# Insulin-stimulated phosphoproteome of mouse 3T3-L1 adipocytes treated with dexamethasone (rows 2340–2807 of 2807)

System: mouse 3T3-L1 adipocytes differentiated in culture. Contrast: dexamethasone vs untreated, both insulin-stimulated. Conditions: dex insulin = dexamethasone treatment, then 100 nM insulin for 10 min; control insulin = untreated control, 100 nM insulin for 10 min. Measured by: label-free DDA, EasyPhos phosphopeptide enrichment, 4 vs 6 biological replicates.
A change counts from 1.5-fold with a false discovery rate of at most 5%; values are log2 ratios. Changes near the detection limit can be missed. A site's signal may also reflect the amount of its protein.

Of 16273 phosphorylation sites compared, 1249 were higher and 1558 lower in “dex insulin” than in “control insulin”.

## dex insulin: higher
gene name	residue	accession	log2 ratio
Acin1	S482	Q9JIX8	+0.6
Cycs	S48	P62897	+0.6
Tns1	S1203	E9Q0S6	+0.6
Fam83h	S522	Q148V8	+0.6
Eif4b	S406	Q8BGD9	+0.6
Spen	S766 and/or S771	Q62504	+0.6
Eif4b	S409	Q8BGD9	+0.6
Snrk	S569	Q8VDU5	+0.6
Trappc8	S273	A0A286YCX6	+0.6
Ogfod1	S371	Q3U0K8	+0.6
Mdh1	S241	P14152	+0.6
Srrm1	S401	Q52KI8	+0.6
Srrm1	T404	Q52KI8	+0.6
Srrm2	S392	Q8BTI8	+0.6
Lmna	S633	P48678	+0.6
Znf768	S86	Q8R0T2	+0.6
Znf503	S107	Q7TMA2	+0.6
Fnbp1	Y499	Q80TY0	+0.6
Znf768	S191	Q8R0T2	+0.6
Lemd2	S509	Q6DVA0	+0.6
Hirip3	S85	Q8BLH7	+0.6
Shc1	Y423	P98083	+0.6
Slirp	T104	Q9D8T7	+0.6
Tmcc1	S410	Q69ZZ6	+0.6
Fam83h	S926	Q148V8	+0.6
Tmcc1	S388	Q69ZZ6	+0.6
Hnrnpa1	S95	P49312	+0.6
Hk2	S122	O08528	+0.6
Rrp15	S265	Q9CYX7	+0.6
Pcm1	S1855	Q9R0L6	+0.6
Pcm1	S1959	Q9R0L6	+0.6
Safb	S626	D3YXK2	+0.6
Fam83h	S915	Q148V8	+0.6
Tcp11l2	S16	Q8K1H7	+0.6
Gpatch8	S1185	A2A6A1	+0.6
Acin1	S391	Q9JIX8	+0.6
Maml1	S45	Q6T264	+0.6
Acin1	S389	Q9JIX8	+0.6
Grwd1	S119 and/or S122	Q810D6	+0.6
Gpatch8	S1179	A2A6A1	+0.6
R3hdm1	S381	E9Q9Q2	+0.6
Arhgef6	T649	Q8K4I3	+0.6
Zfand6	S115	Q9DCH6	+0.6
Cog3	S528	Q8CI04	+0.6
Clic4	S236	Q9QYB1	+0.6
P2ry2	S329	P35383	+0.6
Cdk18	S14	Q04899	+0.6
Bclaf1	S196	Q8K019	+0.6
Atrx	S801	Q61687	+0.6
Zfhx4	S2706	Q9JJN2	+0.6
Srrm2	S1982	Q8BTI8	+0.6
Ssbp2	S328	Q9CYZ8	+0.6
Srsf7	S210	Q8BL97	+0.6
Bbx	S159	Q8VBW5	+0.6
Snu13	S122	Q9D0T1	+0.6
Slirp	S105	Q9D8T7	+0.6
Ncor1	S1772	Q60974	+0.6
Sh3pxd2a	S721	O89032	+0.6
Eif4b	S459	Q8BGD9	+0.6
Erbin	S1171	Q80TH2	+0.6
Zc3h4	S159	Q6ZPZ3	+0.6
Mdc1	S168	Q5PSV9	+0.6
Huwe1	S1907	Q7TMY8	+0.6
Zranb2	S290	Q9R020	+0.6
Arhgdia	S34	Q99PT1	+0.6
Amotl2	S599	Q8K371	+0.6
Safb2	S95	Q80YR5	+0.6
Zranb2	S294	Q9R020	+0.6
Fbrs	T434	Q8R089	+0.6
Dnttip2	S416	Q8R2M2	+0.6
Cfl1	S24	P18760	+0.6
Son	S256	Q9QX47	+0.6
Srrm2	S1984 and/or T1986	Q8BTI8	+0.6
Nsd3	S547	Q6P2L6	+0.6
Thumpd1	S86 and/or S88	Q99J36	+0.6
Phldb1	S378	Q6PDH0	+0.6
Tuba1b/Tuba1c	S158	P05213	+0.6
Bckdha	S334	P50136	+0.6
Fam83h	S948	Q148V8	+0.6
Cavin1	S302	O54724	+0.6

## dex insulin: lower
gene	site	accession	log2 ratio
Gys1	S645	Q9Z1E4	-0.8
Bptf	S1133	A2A654	-0.8
Scarf2	S640	P59222	-0.8
Pam	S925	P97467	-0.8
Arhgef11	S291	Q68FM7	-0.8
Dock7	S1428	Q8R1A4	-0.8
Ebf3	S466 and/or S468	O08791	-0.8
Anapc1	S1347	P53995	-0.8
Map4	S630	P27546	-0.8
Tmem94	S221 and/or S225	Q7TSH8	-0.8
Farp2	S1058	Q91VS8	-0.8
Hps4	S482	Q99KG7	-0.8
Atp2b1	S1182	G5E829	-0.8
Ppp2r5a	S46	Q6PD03	-0.8
Tgoln1	S230	Q62313	-0.8
Ampd2	S87	Q9DBT5	-0.8
Cds2	T40	Q99L43	-0.8
Slc38a10	S887	Q5I012	-0.8
H1-2	S104	P15864	-0.8
Srprb	T253	P47758	-0.8
Nfib	S328	P97863	-0.8
Triobp	S1604	Q99KW3	-0.8
Tasor	S339	Q69ZR9	-0.8
Sipa1l1	S1384	Q8C0T5	-0.8
Rb1	S31	P13405	-0.8
Akap9	S3057 and/or T3068 and/or T3069	Q70FJ1	-0.8
Eno1	S176	P17182	-0.8
Ahnak	S5244	E9Q616	-0.8
Mycbp2	S2861	Q7TPH6	-0.8
Myo9a	S1259	Q8C170	-0.8
Selenon	S13	D3Z2R5	-0.8
Itpkb	S274	B2RXC2	-0.8
Calu	S60	O35887	-0.8
Slc16a1	S210	P53986	-0.8
Ppp2r5a	S42	Q6PD03	-0.8
Mapk3	Y205	Q63844	-0.8
Atp2b1	S1178	G5E829	-0.8
Acta2/Actg2/Actc1	S241	P62737	-0.8
Itsn1	S335	Q9Z0R4	-0.8
Srrm2	S1355	Q8BTI8	-0.8
Bcr	S461	Q6PAJ1	-0.8
Mon1a	S79	Q6PDG8	-0.8
Nucb1	S85	Q02819	-0.8
Depdc5	S579	P61460	-0.8
Arhgap23	S421	Q69ZH9	-0.8
Sipa1l1	S288	Q8C0T5	-0.8
Rrbp1	S1472	Q99PL5	-0.8
Pde3b	S15	Q61409	-0.8
Zbtb5	S366	Q7TQG0	-0.8
Hps4	S478	Q99KG7	-0.8
Map3k1	S915	P53349	-0.8
Birc6	S580	O88738	-0.8
Fbxo42	S429	Q6PDJ6	-0.8
Pcm1	S644	Q9R0L6	-0.8
Zdhhc5	S529	Q8VDZ4	-0.8
Strip1	S335	Q8C079	-0.8
Yap1	T104	P46938	-0.8
Larp6	S447 and/or S451	Q8BN59	-0.8
Timm17b	T155	Q9Z0V7	-0.8
Pds5b	S1166	Q4VA53	-0.8
Ahnak	S5536	E9Q616	-0.8
Mta3	S425	Q924K8	-0.8
Ldlrap1	S198	Q8C142	-0.8
Map3k5	S1036 and/or S1040	O35099	-0.8
Nmd3	T470	Q99L48	-0.8
Tnks1bp1	S178	P58871	-0.8
Tnks1bp1	S539	P58871	-0.8
Taldo1	S205	Q93092	-0.8
Cd44	S742	P15379	-0.8
Med12	S701	A2AGH6	-0.8
Ptpn12	S670	P35831	-0.8
Pkm	S100	P52480	-0.8
Mindy2	S7	Q6PDI6	-0.8
Gys1	S412	Q9Z1E4	-0.8
Tnks1bp1	T533	P58871	-0.8
C2cd5	S260	Q7TPS5	-0.8
Exoc7	S245	O35250	-0.8
Asap3	S786	Q5U464	-0.8
Tnks1bp1	S568	P58871	-0.8
Homer3	S159	Q99JP6	-0.8
Taok1	S9	Q5F2E8	-0.8
Pde4a	T676	O89084	-0.8
Ahnak	S5504	E9Q616	-0.8
Wnk1	S2022	P83741	-0.8
Crybg3	S158	Q80W49	-0.8
Asap1	S732	Q9QWY8	-0.8
Fchsd2	Y667	Q3USJ8	-0.8
Epb41l1	S639	Q9Z2H5	-0.8
Pgk1	S203	P09411	-0.8
Ulk1	S450	O70405	-0.8
Eepd1	S106	Q3TGW2	-0.8
Map1a	S1580	Q9QYR6	-0.8
Rpap3	S429	Q9D706	-0.8
Dennd1b	S633	Q3U1T9	-0.8
Rhbdf2	S298	Q80WQ6	-0.8
Map1a	S611	Q9QYR6	-0.8
Plin3	T220	Q9DBG5	-0.8
Qki	S188	Q9QYS9	-0.8
Rhbdf2	S295	Q80WQ6	-0.8
Senp3	S175	Q9EP97	-0.8
Utp18	S114	Q5SSI6	-0.8
Slc12a7	T973	Q9WVL3	-0.8
Stt3b	S495 and/or S496	Q3TDQ1	-0.8
Prrx1	S21	P63013	-0.8
Pde3b	S581	Q61409	-0.8
Rps6kc1	S661	Q8BLK9	-0.8
Gripap1	S620	Q8VD04	-0.8
Tnks1bp1	S869	P58871	-0.8
Rhbdf2	S293	Q80WQ6	-0.8
Fkbp15	S1091 and/or T1093	Q6P9Q6	-0.8
Dock1	S1858	Q8BUR4	-0.8
Pitpnm1	S621	O35954	-0.8
Dab2ip	S747	Q3UHC7	-0.8
Tcf20	S603	Q9EPQ8	-0.8
Epb41l1	T652	Q9Z2H5	-0.8
Glcci1	S248	Q8K3I9	-0.7
Myo9b	S1218	Q9QY06	-0.7
Ccnl2	S345	Q9JJA7	-0.7
Phldb2	S156	Q8K1N2	-0.7
Ppp1r18	S212	Q8BQ30	-0.7
Usp24	S2078	B1AY13	-0.7
Scarf2	S638	P59222	-0.7
Tpm2	S179	P58774	-0.7
Pde3b	S512	Q61409	-0.7
Mid1ip1	T67	Q9CQ20	-0.7
Tom1	S472	O88746	-0.7
Grb10	T76	Q60760	-0.7
Tns1	S1346	E9Q0S6	-0.7
Itfg2	S219	Q91WI7	-0.7
Tns1	T1343	E9Q0S6	-0.7
Sos1	S1215	Q62245	-0.7
Gab1	T504	Q9QYY0	-0.7
Pald1	S347	P70261	-0.7
Cast	S303	P51125	-0.7
Tcf20	S1550	Q9EPQ8	-0.7
Csnk1e	T362	Q9JMK2	-0.7
Map7d1	S548	A2AJI0	-0.7
Rfc1	S363	P35601	-0.7
Wdr44	S50	Q6NVE8	-0.7
Snx17	S331	Q8BVL3	-0.7
Rtkn	S220	Q8C6B2	-0.7
Mtmr2	S58	Q9Z2D1	-0.7
Grk2	S670	Q99MK8	-0.7
Gli2	S1087	Q0VGT2	-0.7
Tcf20	S612	Q9EPQ8	-0.7
Ahnak	S42	E9Q616	-0.7
Msh6	S63	P54276	-0.7
Mcm2	S27	P97310	-0.7
Sorbs1	S1201	Q62417	-0.7
Map3k1	S142	P53349	-0.7
Fhip1b	S510	Q3U2I3	-0.7
Clip2	S295	Q9Z0H8	-0.7
Txlna	S515 and/or S522	Q6PAM1	-0.7
Atrx	S590	Q61687	-0.7
Vcl	S579	Q64727	-0.7
Zhx1	S635	P70121	-0.7
Strap	T345	Q9Z1Z2	-0.7
Rps6ka1	S352	P18653	-0.7
Fndc3b	S208	Q6NWW9	-0.7
Fyco1	T372	Q8VDC1	-0.7
Uvrag	S497	Q8K245	-0.7
Htt	S637	P42859	-0.7
Trip12	S312	G5E870	-0.7
Purg	S159	Q8R4E6	-0.7
Anapc1	S688	P53995	-0.7
Plec	S728	Q9QXS1	-0.7
Msh6	S14	P54276	-0.7
Lyst	S1503 and/or S1504	P97412	-0.7
Camk2g	T287	Q923T9	-0.7
Ralgapa2	S765	A3KGS3	-0.7
Sf3b1	T326 and/or T328	Q99NB9	-0.7
Pitpnm2	S630	Q6ZPQ6	-0.7
Arhgap29	S171	Q8CGF1	-0.7
Wdr11	S408	Q8K1X1	-0.7
Gng12	S26	Q9DAS9	-0.7
Ankib1	S827	Q6ZPS6	-0.7
Zc3h7b	S400	F8VPP8	-0.7
Acsl1	S74	P41216	-0.7
Hgsnat	S238	Q3UDW8	-0.7
Hacd3	S114	Q8K2C9	-0.7
Pds5b	S1162	Q4VA53	-0.7
Pdzd8	S532	B9EJ80	-0.7
Rtn4	S145	Q99P72	-0.7
Trrap	S749	Q80YV3	-0.7
Rps6ka3	S375	P18654	-0.7
Pfkfb2	S469	P70265	-0.7
Pip4p1	S169	Q3TWL2	-0.7
Rragc	S15	Q99K70	-0.7
Dock7	S1382	Q8R1A4	-0.7
Eif3d	S161	O70194	-0.7
Trio	S2462	Q0KL02	-0.7
Trio	S2458	Q0KL02	-0.7
Rps6kc1	S280	Q8BLK9	-0.7
Peak1	S584	Q69Z38	-0.7
Pde4a	S685	O89084	-0.7
Smarca5	S115	Q91ZW3	-0.7
Sipa1l1	S1249	Q8C0T5	-0.7
Usp20	S369	Q8C6M1	-0.7
Gys1	S647	Q9Z1E4	-0.7
Msn	S576	P26041	-0.7
Srrm2	T1370	Q8BTI8	-0.7
Sos1	S1078 and/or S1082	Q62245	-0.7
Mcoln1	Y22	Q99J21	-0.7
Gtf3c1	S1068	Q8K284	-0.7
Adcy6	S53	Q01341	-0.7
Sipa1l2	S1406	Q80TE4	-0.7
Ubr4	S457	A2AN08	-0.7
Kif16b	S566	B1AVY7	-0.7
Psma5	S16	Q9Z2U1	-0.7
Rptor	S863	Q8K4Q0	-0.7
Slc2a13	S629 and/or S634	Q3UHK1	-0.7
Golm1	S213	Q91XA2	-0.7
Sipa1l2	S1245	Q80TE4	-0.7
Add1	S431	Q9QYC0	-0.7
Birc6	S593	O88738	-0.7
Ulk1	S543	O70405	-0.7
Rtkn	S520	Q8C6B2	-0.7
Neurl4	S904 and/or S909	Q5NCX5	-0.7
Camk2g	S384	Q923T9	-0.7
Srrm2	S1193	Q8BTI8	-0.7
C2cd5	T285	Q7TPS5	-0.7
Rtn4	S165	Q99P72	-0.7
Apbb1ip	S537	Q8R5A3	-0.7
Bptf	S585	A2A654	-0.7
Add1	T358	Q9QYC0	-0.7
Plekho2	S403	Q8K124	-0.7
Spast	S243	Q9QYY8	-0.7
Rbm12b2/Rbm12b1	S277	Q66JV4	-0.7
Ankrd17	S1705	Q99NH0	-0.7
Ccdc170	S589	D3YXL0	-0.7
Frs2	S155	Q8C180	-0.7
Nfix	S280	P70257	-0.7
Tanc1	S1436	Q0VGY8	-0.7
Tax1bp3	S2	Q9DBG9	-0.7
Rbm12b2/Rbm12b1	S279	Q66JV4	-0.7
Tns3	S752	Q5SSZ5	-0.7
Wdr24	S594 and/or S598	Q8CFJ9	-0.7
Ercc4	S363	Q9QZD4	-0.7
Myo18a	S2016	Q9JMH9	-0.7
Cabin1	S2126	G3X8Q1	-0.7
Nfic	S339	P70255	-0.7
Glcci1	S388	Q8K3I9	-0.7
Spag9	S815	Q58A65	-0.7
Ttc39b	S27	Q8BYY4	-0.7
Pkd2	S810	O35245	-0.7
Cbarp	S520 and/or S524	Q66L44	-0.7
Tjp2	S147	Q9Z0U1	-0.7
Inppl1	S132	Q6P549	-0.7
Tbc1d15	S655	Q9CXF4	-0.7
Dst	S1970	Q91ZU6	-0.7
Med1	S1157	Q925J9	-0.7
Specc1l	S833	Q2KN98	-0.7
Epb41l2	S492	O70318	-0.7
Itsn1	S897	Q9Z0R4	-0.7
Spag9	S730	Q58A65	-0.7
Basp1	S92	Q91XV3	-0.7
Bltp3a	S942	B2KF50	-0.7
Cmip	S349	Q9D486	-0.7
Pikfyve	S307	Q9Z1T6	-0.7
Rps6ka4	S771	Q9Z2B9	-0.7
Top2b	S1539	Q64511	-0.7
Prp4k	S431	Q61136	-0.7
Tgoln1	S210	Q62313	-0.7
MGI:1913624	S49	Q9D7E4	-0.7
Nrbp2	S20	Q91V36	-0.7
Atp7a	S1464	Q64430	-0.7
Stxbp3	S588	Q60770	-0.7
Sipa1l2	S1478	Q80TE4	-0.7
Zfp395	T256	E9Q5N9	-0.7
Flnc	S955	Q8VHX6	-0.7
Lrrfip1	S547	Q3UZ39	-0.7
Rps6kc1	S778	Q8BLK9	-0.7
Prp4k	S240 and/or S242	Q61136	-0.7
Rai1	S1332	Q61818	-0.7
Ptpn2	S298	Q06180	-0.7
Pitpnm1	T287	O35954	-0.7
Osbpl3	S272	Q9DBS9	-0.7
Tomm34	S186	Q9CYG7	-0.7
Zeb2	S731	Q9R0G7	-0.6
Slc4a4	S65	O88343	-0.6
Osbpl8	S328 and/or S331	B9EJ86	-0.6
Tpm1	S174	P58771	-0.6
Senp3	S206	Q9EP97	-0.6
Fkbp15	S344	Q6P9Q6	-0.6
Plcd3	S492	Q8K2J0	-0.6
Arhgef40	S1080	Q3UPH7	-0.6
Tns2	Y483	Q8CGB6	-0.6
Dock4	T1911	P59764	-0.6
Pitpnm1	S300	O35954	-0.6
Smarca4	S1419	Q3TKT4	-0.6
Ptpn12	S734	P35831	-0.6
Arhgap12	S199	Q8C0D4	-0.6
Zdhhc8	S523	Q5Y5T5	-0.6
Lats1	T615	Q8BYR2	-0.6
Cds2	S32	Q99L43	-0.6
Jpt2	S97	Q6PGH2	-0.6
Cast	S219	P51125	-0.6
Ccz1	S264	Q8C1Y8	-0.6
Rtn4	S16	Q99P72	-0.6
Vcpip1	S996	Q8CDG3	-0.6
Fndc3a	S203 and/or S207	Q8BX90	-0.6
Nfkb1	S447	P25799	-0.6
Akap13	S2692	E9Q394	-0.6
Ccdc88a	S1567	Q5SNZ0	-0.6
Copa	S173	Q8CIE6	-0.6
Map7d1	S544	A2AJI0	-0.6
Ttc7b	S160	E9Q6P5	-0.6
Myo9b	S1175	Q9QY06	-0.6
Cnnm4	S661	Q69ZF7	-0.6
Ehbp1	T673	Q69ZW3	-0.6
Fam114a1	T197	Q9D281	-0.6
Afg2a	S244	Q3UMC0	-0.6
Tns3	S361	Q5SSZ5	-0.6
Sipa1l3	S1358	G3X9J0	-0.6
Gorab	S80	Q8BRM2	-0.6
Mta3	S547	Q924K8	-0.6
Sorbs1	S299	Q62417	-0.6
Tasor	S836	Q69ZR9	-0.6
Tasor	S921	Q69ZR9	-0.6
Pfkfb3	S490	A7UAK5	-0.6
Mtx3	S284	D3YTP3	-0.6
Ptdss1	S442	Q99LH2	-0.6
Carhsp1	S31 and/or S33	Q9CR86	-0.6
Pcf11	S645	G3X9Z4	-0.6
Apc	S2283	Q61315	-0.6
Plekha5	Y1031	E9Q6H8	-0.6
Tns2	S835	Q8CGB6	-0.6
Ptbp3	S27	Q8BHD7	-0.6
Rab12	S20	P35283	-0.6
Comt	S261	O88587	-0.6
Epb41l2	S116	O70318	-0.6
Slc12a7	S50	Q9WVL3	-0.6
Arhgap17	T736	Q3UIA2	-0.6
Ahnak	S5495 and/or T5502	E9Q616	-0.6
Akap7	S14	Q7TN79	-0.6
Fbxw9	S18	F8VPX2	-0.6
Add1	S724	Q9QYC0	-0.6
Nfia	S303	Q02780	-0.6
Tgoln1	T213	Q62313	-0.6
Dyrk1a	Y321	Q61214	-0.6
Lrp1	T4525	Q91ZX7	-0.6
Tbcb	S110	Q9D1E6	-0.6
Zdhhc5	S554	Q8VDZ4	-0.6
Agap3	S573	Q8VHH5	-0.6
Tjp2	S263 and/or S265 and/or S267	Q9Z0U1	-0.6
Apc	S2533 and/or S2535	Q61315	-0.6
Kdm4b	S418	Q91VY5	-0.6
Slc7a6	S32	Q8BGK6	-0.6
Fgd1	S116	P52734	-0.6
Nab2	S162	Q61127	-0.6
Casp7	S16	P97864	-0.6
Eml4	S146	Q3UMY5	-0.6
Sorbs1	S441	Q62417	-0.6
Cabin1	S1702	G3X8Q1	-0.6
Ptpn12	S434	P35831	-0.6
Wdr59	S564	Q8C0M0	-0.6
Map1a	T2624	Q9QYR6	-0.6
Mink1	S746	Q9JM52	-0.6
Dvl3	S48	Q61062	-0.6
Map4	S1046	P27546	-0.6
Flcn	S62	Q8QZS3	-0.6
Mical3	S1695	Q8CJ19	-0.6
Gsk3a	Y279	Q2NL51	-0.6
Ccser2	S226	Q3UHI0	-0.6
Tex264	S243	E9Q137	-0.6
Plec	S1443	Q9QXS1	-0.6
Snx18	S193	Q91ZR2	-0.6
Nab2	S159	Q61127	-0.6
Dgkq	S22 and/or S26	Q6P5E8	-0.6
Rai14	S914	Q9EP71	-0.6
Tnrc6b	S1809	Q8BKI2	-0.6
Mon2	S534	Q80TL7	-0.6
Gstm1	S67	P10649	-0.6
Lrig1	S957	P70193	-0.6
Crybg3	S152	Q80W49	-0.6
Itpkb	S247	B2RXC2	-0.6
Cast	S324	P51125	-0.6
Mon1a	S31	Q6PDG8	-0.6
Usp10	S359	P52479	-0.6
Rfc1	S365	P35601	-0.6
Prp4k	S292 and/or S294	Q61136	-0.6
Sipa1l1	S1507	Q8C0T5	-0.6
Tjp2	S380	Q9Z0U1	-0.6
Tjp2	S378	Q9Z0U1	-0.6
Ahnak	S5623	E9Q616	-0.6
Mgrn1	S428	Q9D074	-0.6
Tbcel	S41	Q8C5W3	-0.6
MGI:1917841	S18	Q9CYI0	-0.6